Title: Homo sapiens IRAK3 Interleukin-1 receptor-associated kinase 3

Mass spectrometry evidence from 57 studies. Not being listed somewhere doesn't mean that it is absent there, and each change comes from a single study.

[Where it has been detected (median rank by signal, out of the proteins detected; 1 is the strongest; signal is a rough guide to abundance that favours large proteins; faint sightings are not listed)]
blood neutrophils	no. 1500 of 4000 (5 studies, 940 to 2200)
monocytes	no. 1500 of 3400 (2 studies, 1300 to 1700)
monocytes (Homo sapiens with Zika virus)	no. 1400 of 2800 (1 study)
trophectoderm-like cells	no. 2500 of 8600 (1 study)
low-density neutrophils	no. 1600 of 3200 (1 study)
liver endothelial cells	no. 2600 of 8400 (1 study)
neutrophils	no. 1700 of 3200 (3 studies, 1300 to 2000)
brain endothelial cells	no. 2700 of 8500 (1 study)
endothelial colony forming cells	no. 3100 of 8300 (1 study)
ML-2 cells	no. 2600 of 5800 (1 study)
soleus muscle	no. 2600 of 5800 (1 study)
OCI-AML5 cells	no. 2700 of 5900 (1 study)
SIG-M5 cells	no. 2700 of 5800 (1 study)
aortic endothelial cells	no. 3400 of 8600 (1 study)
MM6 cells	no. 2800 of 5900 (1 study)
AML blasts	no. 2800 of 5800 (2 studies, 2500 to 3100)
Kasumi-1 cells	no. 2900 of 5900 (1 study)
HL-60 cells	no. 2900 of 5900 (1 study)
peripheral blood mononuclear cells	no. 3000 of 6300 (2 studies, 2200 to 3700)
MOLM-13 cells	no. 3300 of 7600 (2 studies, 2200 to 4400)
kidney endothelial cells	no. 3500 of 8500 (1 study)
OCI-AML3 cells	no. 2800 of 5200 (2 studies, 2500 to 3000)
lung endothelial cells	no. 3600 of 8500 (1 study)
monocyte-derived macrophages	no. 3100 of 6300 (2 studies, 2900 to 3300)
blood outgrowth endothelial cells	no. 3700 of 8300 (1 study)
vertebra bone marrow	no. 3100 of 5400 (1 study)
Mono-Mac-6 cells	no. 3200 of 6000 (1 study)
OCI-AML2 cells	no. 3300 of 6100 (1 study)
ME-1 cells	no. 3200 of 5800 (1 study)
pelvis bone marrow	no. 3200 of 5500 (1 study)
bronchoalveolar lavage fluid	no. 2900 of 4600 (1 study)
PLB-985 cells	no. 3300 of 5900 (1 study)
pelvis	no. 3200 of 5400 (1 study)
mesenchymal stem cells	no. 3400 of 6300 (1 study)
EOL-1 cells	no. 3400 of 5900 (1 study)
peripheral blood leukemia cells	no. 3300 of 5600 (2 studies, 3200 to 3500)
cardiac endothelial cells	no. 4100 of 8400 (1 study)
leukemic stem/progenitor cells	no. 4100 of 7800 (1 study)
cholangiocytes	no. 4000 of 7500 (1 study)
U-937 cells	no. 3800 of 6500 (2 studies, 3600 to 4000)
peripheral blood AML blasts	no. 3500 of 5500 (1 study)
THP-1 cells	no. 3700 of 6100 (6 studies, 1500 to 4400)
UT-7 cells	no. 3600 of 5900 (1 study)
SKM-1 cells	no. 3700 of 6000 (1 study)
MV4-11 cells	no. 4000 of 7000 (4 studies, 3100 to 4800)
THP-1 macrophages (Homo sapiens with Vaccinia virus)	no. 4100 of 7200 (1 study)
THP-1 macrophages	no. 3900 of 6300 (2 studies, 3700 to 4000)
CD34+ hematopoietic stem/progenitor cells	no. 4100 of 7000 (1 study)
NB4 cells	no. 3800 of 6000 (1 study)
KG-1a cells	no. 3900 of 6000 (1 study)
pancreatic tumor	no. 4600 of 8200 (2 studies, 4500 to 4700)
HEK293T cells	no. 4400 of 7400 (1 study)
mobilized peripheral blood CD34+ cells	no. 4800 of 8300 (1 study)
AML cells	no. 4500 of 6600 (1 study)
MCF7 cells	no. 5600 of 8300 (1 study)

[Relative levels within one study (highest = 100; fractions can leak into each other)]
MOLM-13 cells 100, MM1 cells 74, ML-2 cells 71, OCI-AML5 cells 69, down to PL-21 cells 13
ALL-PO cells 100, SEM cells 97, KARPAS-45 cells 77, MHH-CALL-2 cells 62, down to Jurkat cells 15

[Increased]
EBV infection (4 days) vs uninfected [primary B cells isolated from human peripheral blood and cultured]: 1.6x (n=3)
EBV infection (7 days) vs uninfected [primary B cells isolated from human peripheral blood and cultured]: 1.8x (n=3)
EBV infection (28 days) vs uninfected [primary B cells isolated from human peripheral blood and cultured]: 1.6x (n=3)
day 2 vs day 0 of adipogenic induction, no inhibitor [human mesenchymal stem cells during induced adipogenic differentiation]: 2x (n=3)
CAF-induced MDSC vs immature dendritic cells [monocyte-derived myeloid cells from healthy human blood donors]: quantified only in CAF-induced MDSC (n=3)
periprosthetic joint infection vs non-infectious arthroplasty failure [sonicate fluid from arthroplasty components removed at revision surgery from people]: 19x (n=24)
prostratin vs untreated [human U937 promonocytic cells]: 1.3x (n=3)

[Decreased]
osteogenic induction for 14 days vs growth medium (day 0), mock control cells [human ASC/TERT1 adipose-derived mesenchymal stem cells carrying an empty vector]: 1.7x (n=3)
osteogenic induction for 14 days vs growth medium (day 0), control shRNA cells [human ASC/TERT1 adipose-derived mesenchymal stem cells carrying a control shRNA vector]: 2.4x (n=3)
Inflachromene (5 days) vs untreated [proliferative early-passage human IMR90 lung fibroblasts]: quantified only in untreated (n=3)
DMAG-17 (3 days) vs untreated [proliferative early-passage human IMR90 lung fibroblasts]: quantified only in untreated (n=3)
day 1 vs day 0 of neuronal differentiation [H9 human embryonic stem cells differentiating into induced neurons by NGN2 induction]: 1.8x (n=2)
day 2 vs day 0 of neuronal differentiation [H9 human embryonic stem cells differentiating into induced neurons by NGN2 induction]: 1.8x (n=2)
day 4 vs day 0 of neuronal differentiation [H9 human embryonic stem cells differentiating into induced neurons by NGN2 induction]: 3.4x (n=2)
day 6 vs day 0 of neuronal differentiation [H9 human embryonic stem cells differentiating into induced neurons by NGN2 induction]: 3.1x (n=2); this study has 3 more such comparisons
M1 macrophages vs monocytes [monocyte-derived myeloid cells from healthy human blood donors vs monocytes from healthy human blood donors]: 2.7x (n=3)
IFN-γ (24 h) vs no IFN-γ, both with negative control siRNA [human NCI-H1944 lung adenocarcinoma cells]: 1.5x (n=3)
IFN-γ (48 h) vs no IFN-γ, both with negative control siRNA [human NCI-H1944 lung adenocarcinoma cells]: 1.5x (n=3)
rosiglitazone vs DMSO (4 days) [in vitro differentiated human SGBS adipocytes]: 1.6x (n=4)
10 µM TBBPA vs DMSO (4 days) [in vitro differentiated human SGBS adipocytes]: 1.6x (n=4)
10 µM TBBPS vs DMSO (4 days) [in vitro differentiated human SGBS adipocytes]: 1.7x (n=4)
rosiglitazone vs DMSO (8 days) [in vitro differentiated human SGBS adipocytes]: 1.6x (n=3)
10 µM TBBPS vs DMSO (8 days) [in vitro differentiated human SGBS adipocytes]: 1.7x (n=4)
40 nM bis-HTE-dd-cGAMP for 18 h vs untreated [human THP-1 monocytic cells]: 1.7x (n=4)
DON plus prostratin vs untreated [human U1 promonocytic cells latently infected with HIV-1]: 1.4x (n=3)
DON vs untreated [human U937 promonocytic cells]: 1.4x (n=3)

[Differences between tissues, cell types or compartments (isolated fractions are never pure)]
low-density vs normal-density neutrophils, both from G-CSF-treated donors [Homo sapiens]: 1.9x lower (n=6)
skull vs pelvis [Homo sapiens]: 1.9x lower (n=15)

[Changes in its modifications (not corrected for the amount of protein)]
S110 phosphorylation (Q9Y616): CRP-XL (10 µg/ml, 5 min) vs resting [washed blood platelets from healthy adult volunteers]: 1.9x higher (n=5)
S110 phosphorylation (Q9Y616): 10% serum (10 min) vs untreated [human cardiac myocytes (HCM) in culture]: 9.7x higher (n=4)
Y105 phosphorylation (Q9Y616): 10% serum (10 min) vs untreated [human cardiac myocytes (HCM) in culture]: 20x higher (n=4)